Chlorocebus sabaeus MTPN (Myotrophin)

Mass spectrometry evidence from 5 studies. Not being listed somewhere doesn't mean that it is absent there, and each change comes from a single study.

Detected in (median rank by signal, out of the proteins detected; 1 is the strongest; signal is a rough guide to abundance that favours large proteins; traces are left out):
- COS-7 cells | #1800 of 7900 (1 study)
- Vero E6 cells (Chlorocebus sabaeus with Severe acute respiratory syndrome coronavirus 2) | #1400 of 4300 (4 studies, 780 to 2700)
- Vero E6 cells | #1900 of 5100 (2 studies, 1100 to 2700)